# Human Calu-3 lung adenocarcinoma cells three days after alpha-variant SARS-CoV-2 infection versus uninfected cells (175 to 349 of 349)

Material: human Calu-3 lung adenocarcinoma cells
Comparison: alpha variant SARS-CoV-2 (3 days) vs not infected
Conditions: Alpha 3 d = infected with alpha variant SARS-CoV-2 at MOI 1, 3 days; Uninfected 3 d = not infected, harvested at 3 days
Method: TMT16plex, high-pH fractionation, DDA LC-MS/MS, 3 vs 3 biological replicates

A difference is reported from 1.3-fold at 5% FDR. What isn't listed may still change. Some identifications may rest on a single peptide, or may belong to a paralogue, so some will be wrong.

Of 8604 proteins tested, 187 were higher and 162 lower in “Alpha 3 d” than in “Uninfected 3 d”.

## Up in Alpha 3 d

| symbol | accession | description | fold | same direction in |
| --- | --- | --- | --- | --- |
| HLA-A | P04439 | HLA class I histocompatibility antigen, A alpha chain | 1.8-fold | 3/3 |
| PPP3R1 | P63098 | Calcineurin subunit B type 1 | 1.8-fold | 3/3 |
| NMI | Q13287 | N-myc-interactor | 1.8-fold | 3/3 |
| HSH2D | Q96JZ2 | Hematopoietic SH2 domain-containing protein | 1.8-fold | 3/3 |
| CX3CL1 | P78423 | Fractalkine | 1.8-fold | 3/3 |
| WARS1 | P23381 | Tryptophan--tRNA ligase, cytoplasmic | 1.8-fold | 3/3 |
| GDF15 | Q99988 | Growth/differentiation factor 15 | 1.7-fold | 3/3 |
| MDK | P21741 | Midkine | 1.7-fold | 3/3 |
| THEMIS2 | Q5TEJ8 | Protein THEMIS2 | 1.7-fold | 3/3 |
| CFAP100 | Q494V2 | Cilia- and flagella-associated protein 100 | 1.7-fold | 3/3 |
| TDRD7 | Q8NHU6 | Tudor domain-containing protein 7 | 1.7-fold | 3/3 |
| SP140L | Q9H930 | Nuclear body protein SP140-like protein | 1.7-fold | 3/3 |
| FRS2 | Q8WU20 | Fibroblast growth factor receptor substrate 2 | 1.7-fold | 3/3 |
| EIF1AX | P47813 | Eukaryotic translation initiation factor 1A, X-chromosomal | 1.7-fold | 3/3 |
| HLA-C | P10321 | HLA class I histocompatibility antigen, C alpha chain | 1.7-fold | 3/3 |
| NUB1 | Q9Y5A7 | NEDD8 ultimate buster 1 | 1.7-fold | 3/3 |
| CASP1 | P29466 | Caspase-1 | 1.7-fold | 3/3 |
| TUBB8 | Q3ZCM7 | Tubulin beta-8 chain | 1.6-fold | 3/3 |
| GTPBP2 | Q9BX10 | GTP-binding protein 2 | 1.6-fold | 3/3 |
| CNPY2 | Q9Y2B0 | Protein canopy homolog 2 | 1.6-fold | 3/3 |
| UBA7 | P41226 | Ubiquitin-like modifier-activating enzyme 7 | 1.6-fold | 3/3 |
| CNTRL | Q7Z7A1 | Centriolin | 1.6-fold | 3/3 |
| GBP7 | Q8N8V2 | Guanylate-binding protein 7 | 1.6-fold | 3/3 |
| PLSCR1 | O15162 | Phospholipid scramblase 1 | 1.6-fold | 3/3 |
| LGALS3BP | Q08380 | Galectin-3-binding protein | 1.6-fold | 3/3 |
| SLFN5 | Q08AF3 | Schlafen family member 5 | 1.6-fold | 3/3 |
| MAPK15 | Q8TD08 | Mitogen-activated protein kinase 15 | 1.6-fold | 3/3 |
| TFPI2 | P48307 | Tissue factor pathway inhibitor 2 | 1.6-fold | 3/3 |
| C4orf54 | D6RIA3 | Uncharacterized protein C4orf54 | 1.6-fold | 3/3 |
| SEMA7A | O75326 | Semaphorin-7A | 1.6-fold | 3/3 |
| F3 | P13726 | Tissue factor | 1.6-fold | 3/3 |
| CPSF4 | O95639 | Cleavage and polyadenylation specificity factor subunit 4 | 1.6-fold | 3/3 |
| OGFR | Q9NZT2 | Opioid growth factor receptor | 1.6-fold | 3/3 |
| SHFL | Q9NUL5 | Shiftless antiviral inhibitor of ribosomal frameshifting protein | 1.6-fold | 3/3 |
| UNC93B1 | Q9H1C4 | Protein unc-93 homolog B1 | 1.6-fold | 3/3 |
| FST | P19883 | Follistatin | 1.6-fold | 3/3 |
| GNB2 | P62879 | Guanine nucleotide-binding protein G(I)/G(S)/G(T) subunit beta-2 | 1.6-fold | 3/3 |
| PLEKHA4 | Q9H4M7 | Pleckstrin homology domain-containing family A member 4 | 1.6-fold | 3/3 |
| TMEM62 | Q0P6H9 | Transmembrane protein 62 | 1.6-fold | 3/3 |
| PNPT1 | Q8TCS8 | Polyribonucleotide nucleotidyltransferase 1, mitochondrial | 1.6-fold | 3/3 |
| ZNFX1 | Q9P2E3 | NFX1-type zinc finger-containing protein 1 | 1.6-fold | 3/3 |
| CLEC3B | P05452 | Tetranectin | 1.6-fold | 3/3 |
| APOBEC3G | Q9HC16 | DNA dC->dU-editing enzyme APOBEC-3G | 1.5-fold | 3/3 |
| BTN3A3 | O00478 | Butyrophilin subfamily 3 member A3 | 1.5-fold | 3/3 |
| TMOD2 | Q9NZR1 | Tropomodulin-2 | 1.5-fold | 3/3 |
| APOL3 | O95236 | Apolipoprotein L3 | 1.5-fold | 3/3 |
| CPB2 | Q96IY4 | Carboxypeptidase B2 | 1.5-fold | 3/3 |
| C4BPA | P04003 | C4b-binding protein alpha chain | 1.5-fold | 3/3 |
| PRKD2 | Q9BZL6 | Serine/threonine-protein kinase D2 | 1.4-fold | 3/3 |
| TOMM5 | Q8N4H5 | Mitochondrial import receptor subunit TOM5 homolog | 1.4-fold | 3/3 |
| SEC16B | Q96JE7 | Protein transport protein Sec16B | 1.4-fold | 3/3 |
| OSTC | Q9NRP0 | Oligosaccharyltransferase complex subunit OSTC | 1.4-fold | 3/3 |
| XBP1 | P17861 | X-box-binding protein 1 | 1.4-fold | 3/3 |
| MASTL | Q96GX5 | Serine/threonine-protein kinase greatwall | 1.4-fold | 3/3 |
| SEMA3A | Q14563 | Semaphorin-3A | 1.4-fold | 3/3 |
| OTOA | Q7RTW8 | Otoancorin | 1.4-fold | 3/3 |
| RAB42 | Q8N4Z0 | Ras-related protein Rab-42 | 1.4-fold | 3/3 |
| TRAF6 | Q9Y4K3 | TNF receptor-associated factor 6 | 1.4-fold | 3/3 |
| SLC7A5 | Q01650 | Large neutral amino acids transporter small subunit 1 | 1.4-fold | 3/3 |
| CYP2J2 | P51589 | Cytochrome P450 2J2 | 1.4-fold | 3/3 |
| GBP3 | Q9H0R5 | Guanylate-binding protein 3 | 1.4-fold | 3/3 |
| PSMB9 | P28065 | Proteasome subunit beta type-9 | 1.4-fold | 3/3 |
| BRD9 | Q9H8M2 | Bromodomain-containing protein 9 | 1.4-fold | 3/3 |
| N4BP1 | O75113 | NEDD4-binding protein 1 | 1.4-fold | 3/3 |
| GPR180 | Q86V85 | Integral membrane protein GPR180 | 1.4-fold | 3/3 |
| NTHL1 | P78549 | Endonuclease III-like protein 1 | 1.4-fold | 3/3 |
| ZC3HAV1 | Q7Z2W4 | Zinc finger CCCH-type antiviral protein 1 | 1.4-fold | 3/3 |
| PIK3AP1 | Q6ZUJ8 | Phosphoinositide 3-kinase adapter protein 1 | 1.4-fold | 3/3 |
| TIMP3 | P35625 | Metalloproteinase inhibitor 3 | 1.4-fold | 3/3 |
| RBCK1 | Q9BYM8 | RanBP-type and C3HC4-type zinc finger-containing protein 1 | 1.4-fold | 3/3 |
| CBLC | Q9ULV8 | E3 ubiquitin-protein ligase CBL-C | 1.4-fold | 3/3 |
| SLC1A5 | Q15758 | Neutral amino acid transporter B(0) | 1.4-fold | 3/3 |
| EPHA2 | P29317 | Ephrin type-A receptor 2 | 1.4-fold | 3/3 |
| AZI2 | Q9H6S1 | 5-azacytidine-induced protein 2 | 1.4-fold | 3/3 |
| OPTN | Q96CV9 | Optineurin | 1.4-fold | 3/3 |
| CD55 | P08174 | Complement decay-accelerating factor | 1.4-fold | 3/3 |
| ABTB2 | Q8N961 | Ankyrin repeat and BTB/POZ domain-containing protein 2 | 1.4-fold | 3/3 |
| CBX4 | O00257 | E3 SUMO-protein ligase CBX4 | 1.4-fold | 3/3 |
| GPT2 | Q8TD30 | Alanine aminotransferase 2 | 1.4-fold | 3/3 |
| CNP | P09543 | 2',3'-cyclic-nucleotide 3'-phosphodiesterase | 1.4-fold | 3/3 |
| TMEM138 | Q9NPI0 | Transmembrane protein 138 | 1.4-fold | 3/3 |
| VEZF1 | Q14119 | Vascular endothelial zinc finger 1 | 1.3-fold | 3/3 |
| H1-10 | Q92522 | Histone H1.10 | 1.3-fold | 3/3 |
| CCN1 | O00622 | CCN family member 1 | 1.3-fold | 3/3 |
| TLR3 | O15455 | Toll-like receptor 3 | 1.3-fold | 3/3 |
| TOMM7 | Q9P0U1 | Mitochondrial import receptor subunit TOM7 homolog | 1.3-fold | 3/3 |
| F10 | P00742 | Coagulation factor X | 1.3-fold | 3/3 |
| RYR3 | Q15413 | Ryanodine receptor 3 | 1.3-fold | 3/3 |
| SLC6A9 | P48067 | Sodium- and chloride-dependent glycine transporter 1 | 1.3-fold | 3/3 |
| CEACAM1 | P13688 | Cell adhesion molecule CEACAM1 | 1.3-fold | 3/3 |
| HLA-E | P13747 | HLA class I histocompatibility antigen, alpha chain E | 1.3-fold | 3/3 |
| SETMAR | Q53H47 | Histone-lysine N-methyltransferase SETMAR | 1.3-fold | 3/3 |
| SLC1A4 | P43007 | Neutral amino acid transporter A | 1.3-fold | 3/3 |
| PSME2 | Q9UL46 | Proteasome activator complex subunit 2 | 1.3-fold | 3/3 |
| ADAR | P55265 | Double-stranded RNA-specific adenosine deaminase | 1.3-fold | 3/3 |
| NCMAP | Q5T1S8 | Noncompact myelin-associated protein | 1.3-fold | 3/3 |
| NFX1 | Q12986 | Transcriptional repressor NF-X1 | 1.3-fold | 3/3 |
| PRSS23 | O95084 | Serine protease 23 | 1.3-fold | 3/3 |
| TRAF5 | O00463 | TNF receptor-associated factor 5 | 1.3-fold | 3/3 |
| GNAL | P38405 | Guanine nucleotide-binding protein G(olf) subunit alpha | 1.3-fold | 3/3 |

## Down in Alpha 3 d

| gene name | accession | protein name | fold | same direction in |
| --- | --- | --- | --- | --- |
| MRFAP1 | Q9Y605 | MORF4 family-associated protein 1 | 1.4-fold | 3/3 |
| TRAPPC6A | O75865 | Trafficking protein particle complex subunit 6A | 1.4-fold | 3/3 |
| CST6 | Q15828 | Cystatin-M | 1.4-fold | 3/3 |
| CD82 | P27701 | CD82 antigen | 1.4-fold | 3/3 |
| HSD17B2 | P37059 | 17-beta-hydroxysteroid dehydrogenase type 2 | 1.4-fold | 3/3 |
| GNS | P15586 | N-acetylglucosamine-6-sulfatase | 1.4-fold | 3/3 |
| DYNC2LI1 | Q8TCX1 | Cytoplasmic dynein 2 light intermediate chain 1 | 1.4-fold | 3/3 |
| PMEPA1 | Q969W9 | Protein TMEPAI | 1.4-fold | 3/3 |
| SLC39A10 | Q9ULF5 | Zinc transporter ZIP10 | 1.4-fold | 3/3 |
| TTYH3 | Q9C0H2 | Protein tweety homolog 3 | 1.4-fold | 3/3 |
| GOLT1B | Q9Y3E0 | Vesicle transport protein GOT1B | 1.4-fold | 3/3 |
| HMGCR | P04035 | 3-hydroxy-3-methylglutaryl-coenzyme A reductase | 1.4-fold | 3/3 |
| MBTD1 | Q05BQ5 | MBT domain-containing protein 1 | 1.4-fold | 3/3 |
| FCGRT | P55899 | IgG receptor FcRn large subunit p51 | 1.4-fold | 3/3 |
| CTSD | P07339 | Cathepsin D | 1.4-fold | 3/3 |
| CXCL1 | P09341 | Growth-regulated alpha protein | 1.4-fold | 3/3 |
| MANSC1 | Q9H8J5 | MANSC domain-containing protein 1 | 1.4-fold | 3/3 |
| USH1C | Q9Y6N9 | Harmonin | 1.4-fold | 3/3 |
| ACSS1 | Q9NUB1 | Acetyl-coenzyme A synthetase 2-like, mitochondrial | 1.4-fold | 3/3 |
| EFCAB14 | O75071 | EF-hand calcium-binding domain-containing protein 14 | 1.4-fold | 3/3 |
| SERINC1 | Q9NRX5 | Serine incorporator 1 | 1.4-fold | 3/3 |
| MACROD2 | A1Z1Q3 | ADP-ribose glycohydrolase MACROD2 | 1.3-fold | 3/3 |
| RASSF3 | Q86WH2 | Ras association domain-containing protein 3 | 1.3-fold | 3/3 |
| PLCXD3 | Q63HM9 | PI-PLC X domain-containing protein 3 | 1.3-fold | 3/3 |
| MGAT5 | Q09328 | Alpha-1,6-mannosylglycoprotein 6-beta-N-acetylglucosaminyltransferase A | 1.3-fold | 3/3 |
| FBP1 | P09467 | Fructose-1,6-bisphosphatase 1 | 1.3-fold | 3/3 |
| ETNK1 | Q9HBU6 | Ethanolamine kinase 1 | 1.3-fold | 3/3 |
| COL6A1 | P12109 | Collagen alpha-1(VI) chain | 1.3-fold | 3/3 |
| CDCA7L | Q96GN5 | Cell division cycle-associated 7-like protein | 1.3-fold | 3/3 |
| GPSM2 | P81274 | G-protein-signaling modulator 2 | 1.3-fold | 3/3 |
| CEBPZOS | A8MTT3 | Protein CEBPZOS | 1.3-fold | 3/3 |
| PDCD4 | Q53EL6 | Programmed cell death protein 4 | 1.3-fold | 3/3 |
| HNF1B | P35680 | Hepatocyte nuclear factor 1-beta | 1.3-fold | 3/3 |
| SGK2 | Q9HBY8 | Serine/threonine-protein kinase Sgk2 | 1.3-fold | 3/3 |
| ZFAND6 | Q6FIF0 | AN1-type zinc finger protein 6 | 1.3-fold | 3/3 |
| GLT8D1 | Q68CQ7 | Glycosyltransferase 8 domain-containing protein 1 | 1.3-fold | 3/3 |
| LOXL2 | Q9Y4K0 | Lysyl oxidase homolog 2 | 1.3-fold | 3/3 |
| FADS2 | O95864 | Acyl-CoA 6-desaturase | 1.3-fold | 3/3 |
| TAX1BP1 | Q86VP1 | Tax1-binding protein 1 | 1.3-fold | 3/3 |
| LRP1 | Q07954 | Prolow-density lipoprotein receptor-related protein 1 | 1.3-fold | 3/3 |
| PLD3 | Q8IV08 | 5'-3' exonuclease PLD3 | 1.3-fold | 3/3 |
| GOLM1 | Q8NBJ4 | Golgi membrane protein 1 | 1.3-fold | 3/3 |
| PROM1 | O43490 | Prominin-1 | 1.3-fold | 3/3 |
| PSAP | P07602 | Prosaposin | 1.3-fold | 3/3 |
| CPD | O75976 | Carboxypeptidase D | 1.3-fold | 3/3 |
| AKR1B10 | O60218 | Aldo-keto reductase family 1 member B10 | 1.3-fold | 3/3 |
| IQGAP2 | Q13576 | Ras GTPase-activating-like protein IQGAP2 | 1.3-fold | 3/3 |
| HGSNAT | Q68CP4 | Heparan-alpha-glucosaminide N-acetyltransferase | 1.3-fold | 3/3 |
| GSTM4 | Q03013 | Glutathione S-transferase Mu 4 | 1.3-fold | 3/3 |
| VTCN1 | Q7Z7D3 | V-set domain-containing T-cell activation inhibitor 1 | 1.3-fold | 3/3 |
| MEA1 | Q16626 | Male-enhanced antigen 1 | 1.3-fold | 3/3 |
| RNF167 | Q9H6Y7 | E3 ubiquitin-protein ligase RNF167 | 1.3-fold | 3/3 |
| PJA2 | O43164 | E3 ubiquitin-protein ligase Praja-2 | 1.3-fold | 3/3 |
| AMACR | Q9UHK6 | Alpha-methylacyl-CoA racemase | 1.3-fold | 3/3 |
| ARL14 | Q8N4G2 | ADP-ribosylation factor-like protein 14 | 1.3-fold | 3/3 |
| FAM3C | Q92520 | Protein FAM3C | 1.3-fold | 3/3 |
| GALNT10 | Q86SR1 | Polypeptide N-acetylgalactosaminyltransferase 10 | 1.3-fold | 3/3 |
| RNF13 | O43567 | E3 ubiquitin-protein ligase RNF13 | 1.3-fold | 3/3 |
| COL12A1 | Q99715 | Collagen alpha-1(XII) chain | 1.3-fold | 3/3 |
| CRIPT | Q9P021 | Cysteine-rich PDZ-binding protein | 1.3-fold | 3/3 |
| BNIP3 | Q12983 | BCL2/adenovirus E1B 19 kDa protein-interacting protein 3 | 1.3-fold | 3/3 |
| FAM89B | Q8N5H3 | Leucine repeat adapter protein 25 | 1.3-fold | 3/3 |
| KMT5A | Q9NQR1 | N-lysine methyltransferase KMT5A | 1.3-fold | 3/3 |
| NAPEPLD | Q6IQ20 | N-acyl-phosphatidylethanolamine-hydrolyzing phospholipase D | 1.3-fold | 3/3 |
| ID1 | P41134 | DNA-binding protein inhibitor ID-1 | 1.3-fold | 3/3 |
| CHKA | P35790 | Choline kinase alpha | 1.3-fold | 3/3 |
| ARNT | P27540 | Aryl hydrocarbon receptor nuclear translocator | 1.3-fold | 3/3 |
| CXCL5 | P42830 | C-X-C motif chemokine 5 | 1.3-fold | 3/3 |
| RNF5 | Q99942 | E3 ubiquitin-protein ligase RNF5 | 1.3-fold | 3/3 |
| EFNB1 | P98172 | Ephrin-B1 | 1.3-fold | 3/3 |
| DSEL | Q8IZU8 | Dermatan-sulfate epimerase-like protein | 1.3-fold | 3/3 |
| ENDOG | Q14249 | Endonuclease G, mitochondrial | 1.3-fold | 3/3 |
| PREPL | Q4J6C6 | Prolyl endopeptidase-like | 1.3-fold | 3/3 |
| MAP2K6 | P52564 | Dual specificity mitogen-activated protein kinase kinase 6 | 1.3-fold | 3/3 |
| VIL1 | P09327 | Villin-1 | 1.3-fold | 3/3 |